**Uronate isomerase (uxaC), Bacteroides thetaiotaomicron**

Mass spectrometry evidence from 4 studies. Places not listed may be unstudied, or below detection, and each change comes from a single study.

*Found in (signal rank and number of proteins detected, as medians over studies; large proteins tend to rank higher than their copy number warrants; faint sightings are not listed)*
cultured cells (Bacteroides thetaiotaomicron with Agathobacter rectalis)  no. 410 of 2000 (1 study)
cultured cells  no. 470 of 1900 (4 studies, 140 to 940)

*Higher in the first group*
egg-white protein vs glucose as sole carbon source, in Bacteroides thetaiotaomicron VPI-5482 cultures in minimal medium: 1.9x (n=3)
mucin vs glucose as sole carbon source, in Bacteroides thetaiotaomicron VPI-5482 cultures in minimal medium: 2.4x (n=3)
soy protein vs glucose as sole carbon source, in Bacteroides thetaiotaomicron VPI-5482 cultures in minimal medium: 4.4x (n=3)